## Probable protein S-acyltransferase 7 (PAT07), Arabidopsis thaliana

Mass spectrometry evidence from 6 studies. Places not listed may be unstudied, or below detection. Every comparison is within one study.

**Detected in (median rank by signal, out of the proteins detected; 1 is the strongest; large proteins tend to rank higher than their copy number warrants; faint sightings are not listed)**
• seedling | no. 2900 of 5400 (2 studies, 2600 to 3200)
• seed | no. 5100 of 7800 (1 study)

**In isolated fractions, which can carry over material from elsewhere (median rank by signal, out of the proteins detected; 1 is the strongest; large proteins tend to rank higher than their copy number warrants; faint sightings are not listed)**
• root, plasma membrane | no. 980 of 4800 (1 study)

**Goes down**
• whole seedlings of Arabidopsis thaliana Col-0 grown 3 days in the dark; 72 h white light vs 0 h (etiolated): 2-fold (n=3)
• whole seedlings of Arabidopsis thaliana Col-0 grown 3 days in the dark; 96 h white light vs 0 h (etiolated): 2.1-fold (n=3)
• Arabidopsis thaliana plants; carbon starvation vs control with carbon, in atg7 knockout: 2.6-fold (n=4)

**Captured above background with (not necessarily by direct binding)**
• streptavidin pull-downs from 7-day-old Arabidopsis thaliana seedlings expressing TurboID-Venus-ROP6 vs streptavidin pull-downs from 7-day-old Arabidopsis thaliana seedlings expressing TurboID-YFP; TurboID-ROP6 pull-down vs TurboID-YFP alone, both IAA-treated: quantified only in ROP6 IAA (n=3)